## Transmembrane p24 trafficking protein 5 (TMED5), Chlorocebus sabaeus

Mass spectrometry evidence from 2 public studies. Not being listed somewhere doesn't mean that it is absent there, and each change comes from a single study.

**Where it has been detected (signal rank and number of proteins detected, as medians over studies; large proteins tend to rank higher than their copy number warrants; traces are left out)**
- COS-7 cells  rank 1500 of 7900 (1 study)
- Vero E6 cells (Chlorocebus sabaeus with Severe acute respiratory syndrome coronavirus 2)  rank 3400 of 6100 (1 study)
- Vero E6 cells  rank 4100 of 6100 (1 study)